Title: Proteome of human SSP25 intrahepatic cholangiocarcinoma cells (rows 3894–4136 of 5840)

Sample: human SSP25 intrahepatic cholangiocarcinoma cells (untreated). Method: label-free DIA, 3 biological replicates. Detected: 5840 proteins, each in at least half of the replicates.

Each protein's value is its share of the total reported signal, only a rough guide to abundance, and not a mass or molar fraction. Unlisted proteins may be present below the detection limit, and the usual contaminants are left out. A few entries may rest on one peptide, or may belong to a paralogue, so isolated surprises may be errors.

Hydroxymethylglutaryl-CoA lyase, mitochondrial (HMGCL): 38 ppm; SH3KBP1-binding protein 1 (SHKBP1): 38 ppm; Alpha-2-macroglobulin receptor-associated protein (LRPAP1): 38 ppm; Magnesium transporter MRS2 homolog, mitochondrial (MRS2): 38 ppm; Protein virilizer homolog (VIRMA): 38 ppm; OTU domain-containing protein 4 (OTUD4): 38 ppm; Mixed lineage kinase domain-like protein (MLKL): 38 ppm; BSD domain-containing protein 1 (BSDC1): 38 ppm; A-kinase anchor protein 10, mitochondrial (AKAP10): 38 ppm; Guanosine-3',5'-bis(diphosphate) 3'-pyrophosphohydrolase MESH1 (HDDC3): 38 ppm; E1A-binding protein p400 (EP400): 38 ppm; Protein SCO1 homolog, mitochondrial (SCO1): 38 ppm; SWI/SNF-related matrix-associated actin-dependent regulator of chromatin subfamily E member 1 (SMARCE1): 38 ppm; G protein-coupled receptor kinase 6 (GRK6): 38 ppm; Na(+)/H(+) exchange regulatory cofactor NHE-RF2 (NHERF2): 38 ppm; Phosphatidylinositol 4-kinase type 2-beta (PI4K2B): 38 ppm; Pre-mRNA-splicing factor CWC25 homolog (CWC25): 38 ppm, found in 2 of 3; Complex I assembly factor TIMMDC1, mitochondrial (TIMMDC1): 38 ppm; Small ribosomal subunit protein uS10m (MRPS10): 38 ppm, found in 2 of 3; Nestin (NES): 38 ppm; Serine/threonine-protein kinase D2 (PRKD2): 38 ppm; Nonsense-mediated mRNA decay factor SMG9 (SMG9): 38 ppm.
DNA polymerase epsilon subunit 4 (POLE4): 38 ppm; Large ribosomal subunit protein mL53 (MRPL53): 38 ppm; Histone H2B type 1-M (H2BC14): 38 ppm; 5-aminolevulinate synthase, non-specific, mitochondrial (ALAS1): 38 ppm; Lysine-specific demethylase 9 (RSBN1): 38 ppm; Leupaxin (LPXN): 38 ppm; Katanin p60 ATPase-containing subunit A-like 1 (KATNAL1): 38 ppm; Induced myeloid leukemia cell differentiation protein Mcl-1 (MCL1): 38 ppm; Rho-related GTP-binding protein RhoB (RHOB): 38 ppm; Gremlin-1 (GREM1): 38 ppm; Prolyl endopeptidase-like (PREPL): 38 ppm; Ubiquitin-conjugating enzyme E2 Z (UBE2Z): 38 ppm; Acyl-CoA 6-desaturase (FADS2): 38 ppm; Disks large homolog 5 (DLG5): 37 ppm; Actin filament-associated protein 1 (AFAP1): 37 ppm; Ribonucleoside-diphosphate reductase subunit M2 (RRM2): 37 ppm; Protein kinase C and casein kinase substrate in neurons protein 3 (PACSIN3): 37 ppm; Ras GTPase-activating-like protein IQGAP2 (IQGAP2): 37 ppm; Histone H1.0 (H1-0): 37 ppm; Oxysterol-binding protein-related protein 11 (OSBPL11): 37 ppm; Mitotic-spindle organizing protein 1 (MZT1): 37 ppm; CLIP-associating protein 1 (CLASP1): 37 ppm.
GrpE protein homolog 1, mitochondrial (GRPEL1): 37 ppm; Nuclear speckle splicing regulatory protein 1 (NSRP1): 37 ppm; U3 small nucleolar RNA-associated protein 25 homolog (UTP25): 37 ppm; Coilin (COIL): 37 ppm; Peptidyl-tRNA hydrolase (PTRH1): 37 ppm; Serine palmitoyltransferase 2 (SPTLC2): 37 ppm; DNA replication complex GINS protein SLD5 (GINS4): 37 ppm; Misshapen-like kinase 1 (MINK1): 37 ppm; PHD finger protein 6 (PHF6): 37 ppm; YEATS domain-containing protein 2 (YEATS2): 37 ppm; Hepatoma-derived growth factor-related protein 2 (HDGFL2): 37 ppm; MICOS complex subunit MIC13 (MICOS13): 37 ppm; Succinate-semialdehyde dehydrogenase, mitochondrial (ALDH5A1): 37 ppm; TNFAIP3-interacting protein 1 (TNIP1): 37 ppm; Major centromere autoantigen B (CENPB): 37 ppm; Leucine-rich repeat flightless-interacting protein 1 (LRRFIP1): 37 ppm; Intermembrane lipid transfer protein VPS13A (VPS13A): 37 ppm; Zinc finger C2HC domain-containing protein 1A (ZC2HC1A): 37 ppm; Transcriptional repressor CTCF (CTCF): 37 ppm; Transforming growth factor beta-1-induced transcript 1 protein (TGFB1I1): 37 ppm; TBC1 domain family member 7 (TBC1D7): 37 ppm; Large ribosomal subunit protein bL35m (MRPL35): 37 ppm.
Selenocysteine insertion sequence-binding protein 2-like (SECISBP2L): 37 ppm; Stomatin (STOM): 37 ppm; BAG family molecular chaperone regulator 5 (BAG5): 37 ppm; Probable ATP-dependent RNA helicase DDX20 (DDX20): 37 ppm; Synemin (SYNM): 37 ppm; Pre-mRNA-processing factor 17 (CDC40): 37 ppm; Dipeptidyl peptidase 9 (DPP9): 37 ppm; Cytochrome c oxidase assembly factor 4 homolog, mitochondrial (COA4): 37 ppm; Protein regulator of cytokinesis 1 (PRC1): 37 ppm; Vomeronasal type-1 receptor 5 (VN1R5): 37 ppm; Hyccin (HYCC1): 37 ppm; Serine/threonine-protein kinase MARK2 (MARK2): 37 ppm; N-alpha-acetyltransferase 30 (NAA30): 37 ppm; MICOS complex subunit MIC19 (CHCHD3): 37 ppm; H/ACA ribonucleoprotein complex subunit 1 (GAR1): 37 ppm; Guanylate-binding protein 2 (GBP2): 37 ppm; Coiled-coil domain-containing protein 6 (CCDC6): 37 ppm; Nucleolar GTP-binding protein 2 (GNL2): 37 ppm; 10 kDa heat shock protein, mitochondrial (HSPE1-MOB4): 37 ppm; NADH dehydrogenase [ubiquinone] 1 alpha subcomplex subunit 6 (NDUFA6): 37 ppm; Cytochrome b-245 light chain (CYBA): 37 ppm; AP-5 complex subunit zeta-1 (AP5Z1): 37 ppm.
Mitochondrial inner membrane m-AAA protease component paraplegin (SPG7): 37 ppm; Chitobiosyldiphosphodolichol beta-mannosyltransferase (ALG1): 37 ppm; S-adenosyl-L-methionine-dependent tRNA 4-demethylwyosine synthase TYW1B (TYW1B/TYW1): 37 ppm; Target of rapamycin complex subunit LST8 (MLST8): 37 ppm; Cysteine-rich protein 2 (CRIP2): 37 ppm; Ribosome biogenesis protein NOP53 (NOP53): 37 ppm; SEC14-like protein 1 (SEC14L1): 37 ppm; Leucine carboxyl methyltransferase 1 (LCMT1): 37 ppm; Mothers against decapentaplegic homolog 5 (SMAD5): 37 ppm; Integrator complex subunit 9 (INTS9): 36 ppm; Rho GTPase-activating protein 35 (ARHGAP35): 36 ppm; SH2/SH3 adapter protein NCK1 (NCK1): 36 ppm; 2-(3-amino-3-carboxypropyl)histidine synthase subunit 1 (DPH1): 36 ppm; tRNA-specific adenosine deaminase 1 (ADAT1): 36 ppm; Inositol hexakisphosphate and diphosphoinositol-pentakisphosphate kinase 2 (PPIP5K2): 36 ppm; Medium-chain acyl-CoA ligase ACSF2, mitochondrial (ACSF2): 36 ppm; DNA-directed RNA polymerase I subunit RPA49 (POLR1E): 36 ppm; Centrin-2 (CETN2): 36 ppm; Putative ATP-dependent RNA helicase DHX57 (DHX57): 36 ppm; Ubiquitin-conjugating enzyme E2 Q1 (UBE2Q1): 36 ppm, found in 2 of 3; Glycerol-3-phosphate acyltransferase 4 (GPAT4): 36 ppm; Integrin beta-1-binding protein 1 (ITGB1BP1): 36 ppm.
Leucine-rich repeat protein SHOC-2 (SHOC2): 36 ppm; F-box only protein 7 (FBXO7): 36 ppm; Alpha-1,6-mannosylglycoprotein 6-beta-N-acetylglucosaminyltransferase A (MGAT5): 36 ppm; Cytochrome c oxidase subunit NDUFA4 (NDUFA4): 36 ppm; ATP-binding cassette sub-family C member 4 (ABCC4): 36 ppm; Protein S100-A4 (S100A4): 36 ppm; SS18-like protein 2 (SS18L2): 36 ppm; Secernin-2 (SCRN2): 36 ppm; Arrestin domain-containing protein 1 (ARRDC1): 36 ppm; Rapamycin-insensitive companion of mTOR (RICTOR): 36 ppm; Signal transducer and activator of transcription 5B (STAT5B): 36 ppm; General transcription factor 3C polypeptide 2 (GTF3C2): 36 ppm; Mitochondrial import inner membrane translocase subunit TIM44 (TIMM44): 36 ppm; Splicing factor 3B subunit 4 (SF3B4): 36 ppm; Integrator complex subunit 2 (INTS2): 36 ppm; Zinc finger protein 800 (ZNF800): 36 ppm; DNA-directed RNA polymerase, mitochondrial (POLRMT): 36 ppm; Threonine synthase-like 1 (THNSL1): 36 ppm; Prolyl 3-hydroxylase 3 (P3H3): 36 ppm; Phosphatidylserine decarboxylase proenzyme, mitochondrial (PISD): 36 ppm; Golgin subfamily A member 3 (GOLGA3): 36 ppm; E3 ubiquitin-protein ligase TRIM33 (TRIM33): 36 ppm.
Trafficking protein particle complex subunit 11 (TRAPPC11): 36 ppm; Annexin A8-like protein 1 (ANXA8L1): 36 ppm; Prenylcysteine oxidase 1 (PCYOX1): 36 ppm; AP-4 complex accessory subunit Tepsin (TEPSIN): 36 ppm; RAB11-binding protein RELCH (RELCH): 36 ppm; Deoxyhypusine hydroxylase (DOHH): 36 ppm; Ran-binding protein 3 (RANBP3): 36 ppm; ADP-ribosylation factor-binding protein GGA2 (GGA2): 36 ppm; Ran-binding protein 6 (RANBP6): 36 ppm; Guanylate-binding protein 1 (GBP1): 36 ppm; Autophagy-related protein 9A (ATG9A): 36 ppm, found in 2 of 3; Protein phosphatase 1F (PPM1F): 36 ppm; Pyruvate dehydrogenase protein X component, mitochondrial (PDHX): 36 ppm; Tubulin-specific chaperone C (TBCC): 36 ppm; Golgi SNAP receptor complex member 1 (GOSR1): 36 ppm; Mitochondrial import inner membrane translocase subunit Tim21 (TIMM21): 36 ppm; Arylsulfatase B (ARSB): 36 ppm; 5'-AMP-activated protein kinase subunit beta-1 (PRKAB1): 36 ppm; ORM1-like protein 2 (ORMDL2/ORMDL1): 36 ppm; Collagen alpha-1(V) chain (COL5A1): 36 ppm; TNF receptor-associated factor 2 (TRAF2): 36 ppm; Lysophospholipase-like protein 1 (LYPLAL1): 36 ppm.
Laminin subunit beta-2 (LAMB2): 36 ppm; Acyl-CoA-binding domain-containing protein 6 (ACBD6): 36 ppm; Macrophage-capping protein (CAPG): 35 ppm; tRNA-dihydrouridine(20) synthase [NAD(P)+]-like (DUS2): 35 ppm; Alpha/beta hydrolase domain-containing protein 17B (ABHD17B): 35 ppm; Serine/threonine-protein phosphatase 4 regulatory subunit 3A (PPP4R3A): 35 ppm; Putative lipid scramblase CLPTM1 (CLPTM1): 35 ppm; Suppressor of fused homolog (SUFU): 35 ppm; WW domain-binding protein 4 (WBP4): 35 ppm; Rab GTPase-binding effector protein 1 (RABEP1): 35 ppm; Transcriptional regulator QRICH1 (QRICH1): 35 ppm; E3 SUMO-protein ligase PIAS1 (PIAS1): 35 ppm; Paraneoplastic antigen Ma1 (PNMA1): 35 ppm; Protoporphyrinogen oxidase (PPOX): 35 ppm; Heat shock 70 kDa protein 13 (HSPA13): 35 ppm; Transcription initiation factor TFIID subunit 7 (TAF7): 35 ppm; Chromatin target of PRMT1 protein (CHTOP): 35 ppm; TOM1-like protein 1 (TOM1L1): 35 ppm; Mitochondrial import inner membrane translocase subunit Tim9 (TIMM9): 35 ppm; Endoplasmic reticulum mannosyl-oligosaccharide 1,2-alpha-mannosidase (MAN1B1): 35 ppm; ADP-ribosylation factor-like protein 1 (ARL1): 35 ppm; Origin recognition complex subunit 4 (ORC4): 35 ppm, found in 2 of 3.
Ubiquitin-like modifier-activating enzyme 7 (UBA7): 35 ppm; RNA polymerase-associated protein LEO1 (LEO1): 35 ppm; Dimethyladenosine transferase 1, mitochondrial (TFB1M): 35 ppm; PHD finger protein 20-like protein 1 (PHF20L1): 35 ppm, found in 2 of 3; Phosphatidate cytidylyltransferase, mitochondrial (TAMM41): 35 ppm; Protein mono-ADP-ribosyltransferase PARP14 (PARP14): 35 ppm; Oxysterol-binding protein-related protein 9 (OSBPL9): 35 ppm; Choline/ethanolamine kinase (CHKB): 35 ppm; E3 ubiquitin-protein ligase RNF169 (RNF169): 35 ppm; Sphingosine kinase 2 (SPHK2): 35 ppm; Tubulin-folding cofactor B (TBCB): 35 ppm; Protein-S-isoprenylcysteine O-methyltransferase (ICMT): 35 ppm; Zinc finger protein 687 (ZNF687): 35 ppm; Nitric oxide synthase-interacting protein (NOSIP): 35 ppm; Calcium/calmodulin-dependent protein kinase type II subunit gamma (CAMK2G): 35 ppm; SH3 and PX domain-containing protein 2B (SH3PXD2B): 35 ppm; Nuclear pore complex protein Nup133 (NUP133): 35 ppm; CCR4-NOT transcription complex subunit 10 (CNOT10): 35 ppm; Apoptosis-stimulating of p53 protein 2 (TP53BP2): 35 ppm; Serine/threonine-protein kinase tousled-like 1 (TLK1): 35 ppm; High mobility group protein 20A (HMG20A): 35 ppm; Tetratricopeptide repeat protein 19, mitochondrial (TTC19): 35 ppm.
BRCA1-associated protein (BRAP): 35 ppm; Protein HEXIM1 (HEXIM1): 35 ppm; N-alpha-acetyltransferase 40 (NAA40): 35 ppm; TELO2-interacting protein 1 homolog (TTI1): 35 ppm; Glia-derived nexin (SERPINE2): 35 ppm; Protein ecdysoneless homolog (ECD): 35 ppm; BLOC-1-related complex subunit 7 (BORCS7): 35 ppm, found in 2 of 3; Lysine-specific demethylase 4A (KDM4A): 35 ppm; MICOS complex subunit MIC27 (APOOL): 35 ppm; Protein kinase C iota type (PRKCI): 35 ppm; Trafficking protein particle complex subunit 1 (TRAPPC1): 35 ppm; Myosin light chain kinase, smooth muscle (MYLK): 35 ppm; Coiled-coil domain-containing protein 50 (CCDC50): 35 ppm; Cyclic AMP-dependent transcription factor ATF-6 alpha (ATF6): 35 ppm; Density-regulated protein (DENR): 35 ppm; Reduced folate transporter (SLC19A1): 35 ppm; Rab GTPase-activating protein 1 (RABGAP1): 35 ppm; Probable RNA-binding protein 23 (RBM23): 35 ppm; Large ribosomal subunit protein uL30m (MRPL30): 34 ppm; 5'-3' exoribonuclease 1 (XRN1): 34 ppm; Methylmalonyl-CoA mutase, mitochondrial (MMUT): 34 ppm; LETM1 domain-containing protein 1 (LETMD1): 34 ppm.
Structural maintenance of chromosomes protein 6 (SMC6): 34 ppm; Immunity-related GTPase family Q protein (IRGQ): 34 ppm; Constitutive coactivator of PPAR-gamma-like protein 2 (FAM120C): 34 ppm; Leucine zipper protein 1 (LUZP1): 34 ppm; Large ribosomal subunit protein uL2m (MRPL2): 34 ppm; ATP synthase F(0) complex subunit k, mitochondrial (ATP5MK): 34 ppm; PIH1 domain-containing protein 1 (PIH1D1): 34 ppm; Transcription initiation factor TFIID subunit 13 (TAF13): 34 ppm; WD repeat-containing protein 11 (WDR11): 34 ppm; Phosphatidylglycerophosphatase and protein-tyrosine phosphatase 1 (PTPMT1): 34 ppm; Neprilysin (MME): 34 ppm; Cleavage and polyadenylation specificity factor subunit 3 (CPSF3): 34 ppm; Kin of IRRE-like protein 1 (KIRREL1): 34 ppm; Tumor susceptibility gene 101 protein (TSG101): 34 ppm; Serine-protein kinase ATM (ATM): 34 ppm; G0/G1 switch protein 2 (G0S2): 34 ppm; Probable arginine--tRNA ligase, mitochondrial (RARS2): 34 ppm; Small ribosomal subunit protein uS12m (MRPS12): 34 ppm; VPS35 endosomal protein-sorting factor-like (VPS35L): 34 ppm; Voltage-dependent calcium channel subunit alpha-2/delta-1 (CACNA2D1): 34 ppm; Ferredoxin-2, mitochondrial (FDX2): 34 ppm; Protein CMSS1 (CMSS1): 34 ppm.
Glucocorticoid modulatory element-binding protein 2 (GMEB2): 34 ppm.